## Dihydrosphingosine 1-phosphate phosphatase C823.11 (SPAC823.11), Schizosaccharomyces pombe

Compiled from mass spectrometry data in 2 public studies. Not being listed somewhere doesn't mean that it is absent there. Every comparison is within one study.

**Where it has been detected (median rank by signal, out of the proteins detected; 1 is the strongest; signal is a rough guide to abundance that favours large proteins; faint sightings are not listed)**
* cultured cells; no. 1800 of 3600 (1 study)

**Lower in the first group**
* phosphate-free medium for 12 h vs before starvation — Schizosaccharomyces pombe whole-cell lysates — 1.5×
* phosphate-free medium for 24 h vs before starvation — Schizosaccharomyces pombe whole-cell lysates — 1.8×